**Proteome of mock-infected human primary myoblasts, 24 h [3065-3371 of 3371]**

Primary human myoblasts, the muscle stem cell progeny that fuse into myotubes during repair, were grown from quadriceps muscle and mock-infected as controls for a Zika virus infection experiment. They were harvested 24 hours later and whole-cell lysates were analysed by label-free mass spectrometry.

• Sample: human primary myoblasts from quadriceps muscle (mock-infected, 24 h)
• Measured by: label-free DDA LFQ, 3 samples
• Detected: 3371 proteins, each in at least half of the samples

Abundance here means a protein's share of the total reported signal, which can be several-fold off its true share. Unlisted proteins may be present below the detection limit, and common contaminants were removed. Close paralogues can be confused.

| gene | description | amount (ppm) | seen in |
| --- | --- | --- | --- |
| PRRC2B | Protein PRRC2B | 4 | 3/3 |
| NOB1 | RNA-binding protein NOB1 | 4 | 3/3 |
| ARMCX1 | Armadillo repeat-containing X-linked protein 1 | 4 | 3/3 |
| HGH1 | Protein HGH1 homolog | 4 | 2/3 |
| CYLD | Ubiquitin carboxyl-terminal hydrolase CYLD | 4 | 3/3 |
| NUDT3 | Diphosphoinositol polyphosphate phosphohydrolase 1 | 4 | 3/3 |
| MCMBP | Mini-chromosome maintenance complex-binding protein | 4 | 2/3 |
| SQOR | Sulfide:quinone oxidoreductase, mitochondrial | 4 | 3/3 |
| UBE2G2 | Ubiquitin-conjugating enzyme E2 G2 | 4 | 2/3 |
| CPSF1 | Cleavage and polyadenylation specificity factor subunit 1 | 4 | 3/3 |
| APOOL | MICOS complex subunit MIC27 | 4 | 2/3 |
| BST1 | ADP-ribosyl cyclase/cyclic ADP-ribose hydrolase 2 | 4 | 2/3 |
| FAM177A1 | Protein FAM177A1 | 3.9 | 2/3 |
| DHX38 | Pre-mRNA-splicing factor ATP-dependent RNA helicase PRP16 | 3.9 | 3/3 |
| CWC15 | Spliceosome-associated protein CWC15 homolog | 3.9 | 2/3 |
| SGCB | Beta-sarcoglycan | 3.9 | 2/3 |
| JUN | Transcription factor Jun | 3.9 | 3/3 |
| CDIPT | CDP-diacylglycerol--inositol 3-phosphatidyltransferase | 3.9 | 2/3 |
| SBF1 | Myotubularin-related protein 5 | 3.9 | 3/3 |
| CHURC1 | Protein Churchill | 3.9 | 3/3 |
| EFEMP1 | EGF-containing fibulin-like extracellular matrix protein 1 | 3.9 | 2/3 |
| NUP160 | Nuclear pore complex protein Nup160 | 3.9 | 3/3 |
| ETFDH | Electron transfer flavoprotein-ubiquinone oxidoreductase, mitochondrial | 3.9 | 3/3 |
| PAK4 | Serine/threonine-protein kinase PAK 4 | 3.9 | 3/3 |
| ZNF598 | E3 ubiquitin-protein ligase ZNF598 | 3.9 | 3/3 |
| ELN | Elastin | 3.9 | 3/3 |
| PKN1 | Serine/threonine-protein kinase N1 | 3.9 | 3/3 |
| ACOT1/ACOT2 | Acyl-coenzyme A thioesterase 1 | 3.9 | 3/3 |
| LRCH3 | DISP complex protein LRCH3 | 3.8 | 3/3 |
| ORMDL3 | ORM1-like protein 3 | 3.8 | 3/3 |
| NDUFB3 | NADH dehydrogenase [ubiquinone] 1 beta subcomplex subunit 3 | 3.8 | 3/3 |
| SLFN5 | Schlafen family member 5 | 3.8 | 3/3 |
| TARS3 | Threonine--tRNA ligase 2, cytoplasmic | 3.8 | 3/3 |
| PDCD11 | Protein RRP5 homolog | 3.8 | 3/3 |
| TACC1 | Transforming acidic coiled-coil-containing protein 1 | 3.8 | 3/3 |
| RBPMS | RNA-binding protein with multiple splicing | 3.8 | 2/3 |
| SLC25A10 | Mitochondrial dicarboxylate carrier | 3.8 | 2/3 |
| RNF11 | RING finger protein 11 | 3.8 | 3/3 |
| SMARCB1 | SWI/SNF-related matrix-associated actin-dependent regulator of chromatin subfamily B member 1 | 3.8 | 3/3 |
| PIGK | GPI-anchor transamidase | 3.8 | 2/3 |
| ZFYVE16 | Zinc finger FYVE domain-containing protein 16 | 3.8 | 3/3 |
| RAB31 | Ras-related protein Rab-31 | 3.8 | 2/3 |
| PDXP | Chronophin | 3.8 | 3/3 |
| SH3D19 | SH3 domain-containing protein 19 | 3.7 | 2/3 |
| ACBD6 | Acyl-CoA-binding domain-containing protein 6 | 3.7 | 3/3 |
| CLCN7 | H(+)/Cl(-) exchange transporter 7 | 3.7 | 3/3 |
| WIPF2 | WAS/WASL-interacting protein family member 2 | 3.7 | 3/3 |
| PDE1C | Dual specificity calcium/calmodulin-dependent 3',5'-cyclic nucleotide phosphodiesterase 1C | 3.7 | 3/3 |
| TBC1D10A | TBC1 domain family member 10A | 3.7 | 3/3 |
| CARD19 | Caspase recruitment domain-containing protein 19 | 3.7 | 3/3 |
| KIRREL1 | Kin of IRRE-like protein 1 | 3.7 | 3/3 |
| JCAD | Junctional cadherin 5-associated protein | 3.7 | 3/3 |
| LRBA | Lipopolysaccharide-responsive and beige-like anchor protein | 3.7 | 3/3 |
| TAB2 | TGF-beta-activated kinase 1 and MAP3K7-binding protein 2 | 3.7 | 3/3 |
| NUP188 | Nucleoporin NUP188 | 3.7 | 3/3 |
| MICU1 | Calcium uptake protein 1, mitochondrial | 3.6 | 3/3 |
| TBC1D4 | TBC1 domain family member 4 | 3.6 | 3/3 |
| WASHC3 | WASH complex subunit 3 | 3.6 | 2/3 |
| TAOK3 | Serine/threonine-protein kinase TAO3 | 3.6 | 2/3 |
| NUB1 | NEDD8 ultimate buster 1 | 3.6 | 3/3 |
| ABHD12 | Lysophosphatidylserine lipase ABHD12 | 3.6 | 2/3 |
| ITPRID2 | Protein ITPRID2 | 3.6 | 3/3 |
| RMDN1 | Regulator of microtubule dynamics protein 1 | 3.6 | 2/3 |
| PHF6 | PHD finger protein 6 | 3.5 | 3/3 |
| PUS7 | Pseudouridylate synthase 7 homolog | 3.5 | 3/3 |
| TANC2 | Protein TANC2 | 3.5 | 3/3 |
| THYN1 | Thymocyte nuclear protein 1 | 3.5 | 3/3 |
| DNAJC11 | DnaJ homolog subfamily C member 11 | 3.5 | 2/3 |
| FECH | Ferrochelatase, mitochondrial | 3.5 | 2/3 |
| EDC3 | Enhancer of mRNA-decapping protein 3 | 3.5 | 2/3 |
| PRPF38B | Pre-mRNA-splicing factor 38B | 3.5 | 3/3 |
| MRPL28 | Large ribosomal subunit protein bL28m | 3.5 | 3/3 |
| POLR2L | DNA-directed RNA polymerases I, II, and III subunit RPABC5 | 3.5 | 2/3 |
| CUL7 | Cullin-7 | 3.5 | 2/3 |
| COG8 | Conserved oligomeric Golgi complex subunit 8 | 3.5 | 2/3 |
| DPCD | Protein DPCD | 3.5 | 3/3 |
| SLC4A1AP | Kanadaptin | 3.5 | 3/3 |
| UFSP2 | Ufm1-specific protease 2 | 3.4 | 3/3 |
| SMIM20 | Small integral membrane protein 20 | 3.4 | 3/3 |
| TMEM87A | Transmembrane protein 87A | 3.4 | 3/3 |
| TNFRSF10B | Tumor necrosis factor receptor superfamily member 10B | 3.4 | 3/3 |
| DHRSX | Polyprenol dehydrogenase | 3.4 | 3/3 |
| RDH13 | Retinol dehydrogenase 13 | 3.4 | 3/3 |
| AXL | Tyrosine-protein kinase receptor UFO | 3.4 | 2/3 |
| UBR1 | E3 ubiquitin-protein ligase UBR1 | 3.4 | 3/3 |
| CHUK | Inhibitor of nuclear factor kappa-B kinase subunit alpha | 3.4 | 3/3 |
| CNOT2 | CCR4-NOT transcription complex subunit 2 | 3.3 | 3/3 |
| GPKOW | G-patch domain and KOW motifs-containing protein | 3.3 | 2/3 |
| HSPA14 | Heat shock 70 kDa protein 14 | 3.3 | 2/3 |
| RWDD1 | RWD domain-containing protein 1 | 3.3 | 2/3 |
| SNX18 | Sorting nexin-18 | 3.3 | 2/3 |
| SLC44A1 | Choline transporter-like protein 1 | 3.3 | 2/3 |
| MRPL15 | Large ribosomal subunit protein uL15m | 3.3 | 3/3 |
| MFGE8 | Lactadherin | 3.3 | 2/3 |
| DENND4C | DENN domain-containing protein 4C | 3.3 | 3/3 |
| ATP2C1 | Calcium-transporting ATPase type 2C member 1 | 3.3 | 3/3 |
| GFPT2 | Glutamine--fructose-6-phosphate aminotransferase [isomerizing] 2 | 3.3 | 3/3 |
| SMARCA4/SMARCA2 | SWI/SNF-related matrix-associated actin-dependent regulator of chromatin subfamily A member 4 | 3.3 | 2/3 |
| MRPL49 | Large ribosomal subunit protein mL49 | 3.3 | 2/3 |
| IRF2BP2 | Interferon regulatory factor 2-binding protein 2 | 3.3 | 2/3 |
| LGALS8 | Galectin-8 | 3.2 | 3/3 |
| DHPS | Deoxyhypusine synthase | 3.2 | 3/3 |
| UBXN7 | UBX domain-containing protein 7 | 3.2 | 2/3 |
| STK39 | STE20/SPS1-related proline-alanine-rich protein kinase | 3.2 | 2/3 |
| CAMSAP2 | Calmodulin-regulated spectrin-associated protein 2 | 3.2 | 2/3 |
| MAPK8/MAPK10 | Mitogen-activated protein kinase 8 | 3.2 | 2/3 |
| ATP5MK | ATP synthase F(0) complex subunit k, mitochondrial | 3.2 | 2/3 |
| EMC3 | ER membrane protein complex subunit 3 | 3.2 | 3/3 |
| CAMSAP1 | Calmodulin-regulated spectrin-associated protein 1 | 3.2 | 3/3 |
| BOD1L1 | Biorientation of chromosomes in cell division protein 1-like 1 | 3.2 | 3/3 |
| CNOT11 | CCR4-NOT transcription complex subunit 11 | 3.1 | 3/3 |
| WDR36 | WD repeat-containing protein 36 | 3.1 | 3/3 |
| NUP85 | Nuclear pore complex protein Nup85 | 3.1 | 3/3 |
| TJAP1 | Tight junction-associated protein 1 | 3.1 | 2/3 |
| CCDC9 | Coiled-coil domain-containing protein 9 | 3.1 | 2/3 |
| AGO3 | Protein argonaute-3 | 3.1 | 2/3 |
| CORO2B | Coronin-2B | 3.1 | 3/3 |
| YPEL5 | Protein yippee-like 5 | 3.1 | 3/3 |
| SNF8 | Vacuolar-sorting protein SNF8 | 3.1 | 2/3 |
| AGPAT1 | 1-acyl-sn-glycerol-3-phosphate acyltransferase alpha | 3.1 | 3/3 |
| SLC7A1 | High affinity cationic amino acid transporter 1 | 3.1 | 2/3 |
| SHTN1 | Shootin-1 | 3.1 | 2/3 |
| PRP4K | Serine/threonine-protein kinase PRP4 homolog | 3.1 | 3/3 |
| FOSL2 | Fos-related antigen 2 | 3 | 2/3 |
| OGFR | Opioid growth factor receptor | 3 | 3/3 |
| HABP4 | Intracellular hyaluronan-binding protein 4 | 3 | 2/3 |
| B3GAT3 | Galactosylgalactosylxylosylprotein 3-beta-glucuronosyltransferase 3 | 3 | 3/3 |
| RHOT2 | Mitochondrial Rho GTPase 2 | 3 | 2/3 |
| CLPB | Mitochondrial disaggregase | 3 | 3/3 |
| SYMPK | Symplekin | 2.9 | 3/3 |
| ANKRD28 | Serine/threonine-protein phosphatase 6 regulatory ankyrin repeat subunit A | 2.9 | 3/3 |
| VPS37A | Vacuolar protein sorting-associated protein 37A | 2.9 | 3/3 |
| HERPUD1 | Homocysteine-responsive endoplasmic reticulum-resident ubiquitin-like domain member 1 protein | 2.9 | 2/3 |
| OGFOD1 | Prolyl 3-hydroxylase OGFOD1 | 2.9 | 3/3 |
| PTCD3 | Small ribosomal subunit protein mS39 | 2.9 | 3/3 |
| GNAI1 | Guanine nucleotide-binding protein G(i) subunit alpha-1 | 2.9 | 3/3 |
| MRPL39 | Large ribosomal subunit protein mL39 | 2.9 | 3/3 |
| PPAN | Suppressor of SWI4 1 homolog | 2.9 | 3/3 |
| RTF2 | Replication termination factor 2 | 2.9 | 2/3 |
| TSC2 | Tuberin | 2.9 | 3/3 |
| DYM | Dymeclin | 2.9 | 3/3 |
| PSMG2 | Proteasome assembly chaperone 2 | 2.9 | 3/3 |
| UBE2B | Ubiquitin-conjugating enzyme E2 B | 2.8 | 2/3 |
| YTHDF1 | YTH domain-containing family protein 1 | 2.8 | 3/3 |
| CALCOCO1 | Calcium-binding and coiled-coil domain-containing protein 1 | 2.8 | 2/3 |
| LARP6 | La-related protein 6 | 2.8 | 2/3 |
| GTPBP1 | GTP-binding protein 1 | 2.8 | 3/3 |
| PI4KA | Phosphatidylinositol 4-kinase alpha | 2.8 | 3/3 |
| VAMP7 | Vesicle-associated membrane protein 7 | 2.8 | 2/3 |
| ELP2 | Elongator complex protein 2 | 2.8 | 2/3 |
| TAMM41 | Phosphatidate cytidylyltransferase, mitochondrial | 2.8 | 3/3 |
| MOCS2 | Molybdopterin synthase sulfur carrier subunit | 2.8 | 2/3 |
| HPS6 | BLOC-2 complex member HPS6 | 2.8 | 2/3 |
| ATP13A3 | Polyamine-transporting ATPase 13A3 | 2.8 | 3/3 |
| MPG | DNA-3-methyladenine glycosylase | 2.7 | 3/3 |
| TXNDC15 | Thioredoxin domain-containing protein 15 | 2.7 | 2/3 |
| CCZ1/CCZ1B | Vacuolar fusion protein CCZ1 homolog | 2.7 | 2/3 |
| DYNLL2 | Dynein light chain 2, cytoplasmic | 2.7 | 3/3 |
| TNNC1 | Troponin C, slow skeletal and cardiac muscles | 2.7 | 2/3 |
| ARMC8 | Armadillo repeat-containing protein 8 | 2.7 | 3/3 |
| NMT2 | Glycylpeptide N-tetradecanoyltransferase 2 | 2.7 | 3/3 |
| RAB12 | Ras-related protein Rab-12 | 2.7 | 3/3 |
| FLYWCH2 | FLYWCH family member 2 | 2.7 | 2/3 |
| MRPL4 | Large ribosomal subunit protein uL4m | 2.7 | 2/3 |
| SLC25A22/SLC25A18 | Mitochondrial glutamate carrier 1 | 2.7 | 2/3 |
| SMAP2 | Stromal membrane-associated protein 2 | 2.6 | 2/3 |
| UTP3 | Something about silencing protein 10 | 2.6 | 3/3 |
| TRIM26 | Tripartite motif-containing protein 26 | 2.6 | 3/3 |
| MICALL2 | MICAL-like protein 2 | 2.6 | 2/3 |
| NFKBIB | NF-kappa-B inhibitor beta | 2.6 | 2/3 |
| ASPSCR1 | Tether containing UBX domain for GLUT4 | 2.6 | 3/3 |
| WIPF1 | WAS/WASL-interacting protein family member 1 | 2.6 | 2/3 |
| PLAU | Urokinase-type plasminogen activator | 2.6 | 3/3 |
| MRPL1 | Large ribosomal subunit protein uL1m | 2.6 | 2/3 |
| GNE | Bifunctional UDP-N-acetylglucosamine 2-epimerase/N-acetylmannosamine kinase | 2.5 | 2/3 |
| COA4 | Cytochrome c oxidase assembly factor 4 homolog, mitochondrial | 2.5 | 2/3 |
| MFN1 | Mitofusin-1 | 2.5 | 3/3 |
| AKAP1 | A-kinase anchor protein 1, mitochondrial | 2.5 | 2/3 |
| AAMP | Angio-associated migratory cell protein | 2.5 | 2/3 |
| FBXO22 | F-box only protein 22 | 2.5 | 3/3 |
| FAF1 | FAS-associated factor 1 | 2.5 | 2/3 |
| AAAS | Aladin | 2.5 | 3/3 |
| TNPO2 | Transportin-2 | 2.5 | 2/3 |
| DNASE1L1 | Deoxyribonuclease-1-like 1 | 2.4 | 2/3 |
| OCIAD2 | OCIA domain-containing protein 2 | 2.4 | 3/3 |
| CDC123 | Translation initiation factor eIF2 assembly protein | 2.4 | 2/3 |
| NT5DC1 | 5'-nucleotidase domain-containing protein 1 | 2.4 | 2/3 |
| UNC119B | Protein unc-119 homolog B | 2.4 | 2/3 |
| MPDU1 | Mannose-P-dolichol utilization defect 1 protein | 2.4 | 2/3 |
| SMYD5 | Protein-lysine N-trimethyltransferase SMYD5 | 2.4 | 2/3 |
| EXOSC7 | Exosome complex component RRP42 | 2.4 | 2/3 |
| OTUD7B | OTU domain-containing protein 7B | 2.4 | 2/3 |
| PPP2R2D | Serine/threonine-protein phosphatase 2A 55 kDa regulatory subunit B delta isoform | 2.4 | 2/3 |
| MRPL48 | Large ribosomal subunit protein mL48 | 2.4 | 2/3 |
| MSRA | Mitochondrial peptide methionine sulfoxide reductase | 2.3 | 2/3 |
| UTP14A | U3 small nucleolar RNA-associated protein 14 homolog A | 2.3 | 2/3 |
| FUCA2 | Plasma alpha-L-fucosidase | 2.3 | 2/3 |
| FADS3 | Fatty acid desaturase 3 | 2.3 | 2/3 |
| AHCTF1 | Protein ELYS | 2.3 | 3/3 |
| MOCS3 | Adenylyltransferase and sulfurtransferase MOCS3 | 2.3 | 2/3 |
| ABL1 | Tyrosine-protein kinase ABL1 | 2.3 | 2/3 |
| MVK | Mevalonate kinase | 2.3 | 2/3 |
| TST | Thiosulfate sulfurtransferase | 2.3 | 2/3 |
| NUDT4 | Diphosphoinositol polyphosphate phosphohydrolase 2 | 2.3 | 2/3 |
| ATL2 | Atlastin-2 | 2.3 | 2/3 |
| ADGRE5 | Adhesion G protein-coupled receptor E5 | 2.3 | 2/3 |
| MINK1 | Misshapen-like kinase 1 | 2.3 | 3/3 |
| UQCR10 | Cytochrome b-c1 complex subunit 9 | 2.2 | 2/3 |
| PGPEP1 | Pyroglutamyl-peptidase 1 | 2.2 | 3/3 |
| CLCN5 | H(+)/Cl(-) exchange transporter 5 | 2.2 | 3/3 |
| RFLNA | Refilin-A | 2.2 | 2/3 |
| CNOT9 | CCR4-NOT transcription complex subunit 9 | 2.2 | 2/3 |
| MB21D2 | Nucleotidyltransferase MB21D2 | 2.2 | 2/3 |
| DNAJC19 | Mitochondrial import inner membrane translocase subunit TIM14 | 2.2 | 2/3 |
| SPIRE1 | Protein spire homolog 1 | 2.1 | 2/3 |
| CDH15 | Cadherin-15 | 2.1 | 2/3 |
| PDS5A | Sister chromatid cohesion protein PDS5 homolog A | 2.1 | 3/3 |
| POLR1G | DNA-directed RNA polymerase I subunit RPA34 | 2.1 | 3/3 |
| DNAJC2 | DnaJ homolog subfamily C member 2 | 2.1 | 2/3 |
| PRKAB2 | 5'-AMP-activated protein kinase subunit beta-2 | 2.1 | 2/3 |
| PIK3R2 | Phosphatidylinositol 3-kinase regulatory subunit beta | 2.1 | 3/3 |
| CLUH | Clustered mitochondria protein homolog | 2.1 | 2/3 |
| DCXR | L-xylulose reductase | 2.1 | 2/3 |
| TCF4 | Transcription factor 4 | 2.1 | 3/3 |
| ZZEF1 | Zinc finger ZZ-type and EF-hand domain-containing protein 1 | 2.1 | 2/3 |
| ITGA1 | Integrin alpha-1 | 2 | 2/3 |
| RPP30 | Ribonuclease P protein subunit p30 | 2 | 2/3 |
| PRCC | Proline-rich protein PRCC | 2 | 3/3 |
| NDUFA12 | NADH dehydrogenase [ubiquinone] 1 alpha subcomplex subunit 12 | 2 | 2/3 |
| SMN1 | Survival motor neuron protein | 2 | 2/3 |
| LAS1L | Ribosomal biogenesis protein LAS1L | 2 | 2/3 |
| CHLSN | Protein cholesin | 2 | 2/3 |
| BABAM2 | BRISC and BRCA1-A complex member 2 | 2 | 2/3 |
| TRMT1 | tRNA (guanine(26)-N(2))-dimethyltransferase | 2 | 2/3 |
| USP19 | Ubiquitin carboxyl-terminal hydrolase 19 | 2 | 2/3 |
| ARFGEF2 | Brefeldin A-inhibited guanine nucleotide-exchange protein 2 | 1.9 | 2/3 |
| NCK2 | Cytoplasmic protein NCK2 | 1.9 | 2/3 |
| GPD1L | Glycerol-3-phosphate dehydrogenase 1-like protein | 1.9 | 2/3 |
| RSL24D1 | Probable ribosome biogenesis protein RLP24 | 1.9 | 2/3 |
| MRPL38 | Large ribosomal subunit protein mL38 | 1.9 | 3/3 |
| LRCH1 | Leucine-rich repeat and calponin homology domain-containing protein 1 | 1.9 | 3/3 |
| CPSF2 | Cleavage and polyadenylation specificity factor subunit 2 | 1.9 | 2/3 |
| FLAD1 | FAD synthase | 1.9 | 2/3 |
| MAP3K7 | Mitogen-activated protein kinase kinase kinase 7 | 1.9 | 2/3 |
| PRPF38A | Pre-mRNA-splicing factor 38A | 1.9 | 2/3 |
| LIMD1 | LIM domain-containing protein 1 | 1.9 | 2/3 |
| DDHD2 | Triacylglycerol hydrolase DDHD2 | 1.8 | 3/3 |
| SHARPIN | Sharpin | 1.8 | 2/3 |
| MAPK9 | Mitogen-activated protein kinase 9 | 1.8 | 2/3 |
| RFT1 | Man(5)GlcNAc(2)-PP-dolichol translocation protein RFT1 | 1.8 | 2/3 |
| NF1 | Neurofibromin | 1.8 | 2/3 |
| MDFIC | MyoD family inhibitor domain-containing protein | 1.8 | 2/3 |
| PRAG1 | Inactive tyrosine-protein kinase PRAG1 | 1.7 | 3/3 |
| TRAPPC13 | Trafficking protein particle complex subunit 13 | 1.7 | 2/3 |
| MTA1 | Metastasis-associated protein MTA1 | 1.7 | 2/3 |
| LAGE3 | EKC/KEOPS complex subunit LAGE3 | 1.7 | 2/3 |
| NCBP3 | Nuclear cap-binding protein subunit 3 | 1.7 | 2/3 |
| URM1 | Ubiquitin-related modifier 1 | 1.7 | 2/3 |
| SUGP2 | SURP and G-patch domain-containing protein 2 | 1.7 | 2/3 |
| CAMLG | Guided entry of tail-anchored proteins factor CAMLG | 1.6 | 2/3 |
| LPIN1 | Phosphatidate phosphatase LPIN1 | 1.6 | 2/3 |
| SSH3 | Protein phosphatase Slingshot homolog 3 | 1.6 | 2/3 |
| ARB2A | Cotranscriptional regulator ARB2A | 1.6 | 2/3 |
| RANBP6 | Ran-binding protein 6 | 1.6 | 3/3 |
| EIF4ENIF1 | Eukaryotic translation initiation factor 4E transporter | 1.6 | 2/3 |
| NELFE | Negative elongation factor E | 1.6 | 2/3 |
| COMMD7 | COMM domain-containing protein 7 | 1.6 | 2/3 |
| STK11IP | Serine/threonine-protein kinase 11-interacting protein | 1.6 | 3/3 |
| NR3C1 | Glucocorticoid receptor | 1.5 | 2/3 |
| NKRF | NF-kappa-B-repressing factor | 1.5 | 2/3 |
| MRPS23 | Small ribosomal subunit protein mS23 | 1.5 | 2/3 |
| ATXN3 | Ataxin-3 | 1.5 | 2/3 |
| UTP4 | U3 small nucleolar RNA-associated protein 4 homolog | 1.5 | 2/3 |
| GOLGA7 | Golgin subfamily A member 7 | 1.5 | 2/3 |
| NLRP10 | NACHT, LRR and PYD domains-containing protein 10 | 1.5 | 2/3 |
| POM121C/POM121 | Nuclear envelope pore membrane protein POM 121C | 1.5 | 2/3 |
| RUFY3 | Protein RUFY3 | 1.5 | 2/3 |
| BNIP3 | BCL2/adenovirus E1B 19 kDa protein-interacting protein 3 | 1.4 | 2/3 |
| C2CD2 | C2 domain-containing protein 2 | 1.4 | 3/3 |
| MORF4L1 | Mortality factor 4-like protein 1 | 1.4 | 2/3 |
| EXOSC4 | Exosome complex component RRP41 | 1.4 | 2/3 |
| DOCK10 | Dedicator of cytokinesis protein 10 | 1.4 | 2/3 |
| AJUBA | LIM domain-containing protein ajuba | 1.4 | 2/3 |
| ZC3H11A | Zinc finger CCCH domain-containing protein 11A | 1.3 | 2/3 |
| TRAPPC10 | Trafficking protein particle complex subunit 10 | 1.3 | 2/3 |
| WDR33 | pre-mRNA 3' end processing protein WDR33 | 1.3 | 2/3 |
| RAB6B | Ras-related protein Rab-6B | 1.3 | 2/3 |
| PDZD8 | PDZ domain-containing protein 8 | 1.3 | 2/3 |
| SLC20A2 | Sodium-dependent phosphate transporter 2 | 1.3 | 2/3 |
| HEATR5B | HEAT repeat-containing protein 5B | 1.3 | 2/3 |
| PPIP5K2 | Inositol hexakisphosphate and diphosphoinositol-pentakisphosphate kinase 2 | 1.2 | 2/3 |
| TRMT61A | tRNA (adenine(58)-N(1))-methyltransferase catalytic subunit TRMT61A | 1.2 | 2/3 |
| LUC7L | Putative RNA-binding protein Luc7-like 1 | 1.2 | 2/3 |
| EML1 | Echinoderm microtubule-associated protein-like 1 | 1.2 | 2/3 |
| ZFYVE1 | Zinc finger FYVE domain-containing protein 1 | 1.2 | 2/3 |
| GPR107 | Protein GPR107 | 1.1 | 2/3 |
| CLMP | CXADR-like membrane protein | 1.1 | 2/3 |
| PDCD2L | Programmed cell death protein 2-like | 1 | 2/3 |
| SIRT5 | NAD-dependent protein deacylase sirtuin-5, mitochondrial | 0.98 | 2/3 |
| PRPF39 | Pre-mRNA-processing factor 39 | 0.9 | 2/3 |
| LRRC41 | Leucine-rich repeat-containing protein 41 | 0.89 | 2/3 |
| FGGY | FGGY carbohydrate kinase domain-containing protein | 0.89 | 2/3 |
| AKAP11 | A-kinase anchor protein 11 | 0.85 | 2/3 |
| USP11 | Ubiquitin carboxyl-terminal hydrolase 11 | 0.85 | 2/3 |
| NGDN | Neuroguidin | 0.72 | 2/3 |
| GLYR1 | Cytokine-like nuclear factor N-PAC | 0.61 | 2/3 |
| SESTD1 | SEC14 domain and spectrin repeat-containing protein 1 | 0.51 | 2/3 |